# CYB5A Cytochrome b5, Gallus gallus

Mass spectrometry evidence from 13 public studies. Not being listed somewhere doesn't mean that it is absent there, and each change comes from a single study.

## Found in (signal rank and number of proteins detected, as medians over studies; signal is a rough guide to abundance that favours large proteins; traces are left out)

• liver [no. 130 of 3300 (2 studies, 120 to 130)]
• DF-1 cells (Gallus gallus with Infectious bursal disease virus) [no. 380 of 2900 (1 study)]
• DT40 cells [no. 660 of 5100 (2 studies, 590 to 720)]
• DF-1 cells [no. 520 of 2800 (1 study)]
• chondrogenic micromass culture [no. 960 of 5900 (1 study)]
• breast muscle [no. 560 of 1300 (1 study)]
• brain [no. 1500 of 6300 (1 study)]
• skeletal muscle [no. 650 of 1000 (1 study)]
• embryonic fibroblasts [no. 1000 of 2300 (1 study)]
• bursa of Fabricius (Gallus gallus with Reticuloendotheliosis virus) [no. 2300 of 5600 (1 study)]
• midbrain [no. 2500 of 5800 (1 study)]

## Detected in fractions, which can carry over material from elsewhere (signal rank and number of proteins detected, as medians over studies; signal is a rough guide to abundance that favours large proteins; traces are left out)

• pectoralis major muscle, sarcoplasmic reticulum [no. 300 of 1700 (1 study)]

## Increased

• chondrogenic micromass cultures from chicken embryonic limb bud chondroprogenitor cells; day 15 vs day 1 of chondrogenic culture: 3.3x (n=3)
• chondrogenic micromass cultures from chicken embryonic limb bud chondroprogenitor cells; day 6 vs day 1 of chondrogenic culture: 2.4x (n=3)

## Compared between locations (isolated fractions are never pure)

• Gallus gallus embryo cells; migrasomes (collagen) vs cell body: 2.4x higher (n=3)